# ARPC1-GFP versus GFP-only pull-downs from activated Plasmodium berghei gametocytes

ARPC1 is a subunit of the Arp2/3 complex, which in most eukaryotes nucleates branched actin filaments. In the malaria parasite Plasmodium berghei, ARPC1 moves to the spindle inside the nucleus during male gamete formation. Gametocytes expressing either GFP-tagged ARPC1 or free GFP were purified from infected mouse blood and activated for 4 minutes in ookinete medium at 19 °C. They were then fixed with formaldehyde, and the tagged proteins were captured with anti-GFP beads to find proteins associated with ARPC1.

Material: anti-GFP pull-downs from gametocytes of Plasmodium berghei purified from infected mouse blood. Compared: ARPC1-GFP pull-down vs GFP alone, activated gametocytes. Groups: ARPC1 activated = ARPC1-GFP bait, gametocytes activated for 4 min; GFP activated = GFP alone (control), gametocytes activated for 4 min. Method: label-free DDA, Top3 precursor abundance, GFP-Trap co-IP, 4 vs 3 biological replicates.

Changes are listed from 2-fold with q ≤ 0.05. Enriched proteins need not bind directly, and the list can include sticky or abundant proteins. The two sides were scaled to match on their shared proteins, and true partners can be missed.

Of 117 proteins compared, 2 were enriched.

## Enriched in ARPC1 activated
• PBANKA_0929300 (Actin-related protein 2/3 complex subunit 1, putative) [A0A509AII0] — 40×, 4/4 agree, q=0.03

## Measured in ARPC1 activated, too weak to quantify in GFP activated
• PBANKA_0612300 (Uncharacterized protein) [A0A509AF39] — 4/4 replicates

The ARPC1 bait is strongly enriched over the GFP-only control, and an uncharacterized parasite protein was detected only with the bait, which makes it a candidate partner of the parasite's atypical Arp2/3 complex. Cells were cross-linked before lysis, so co-purifying proteins may be indirect neighbours and not direct binders. Mouse proteins from the host blood appear in the pull-downs as background.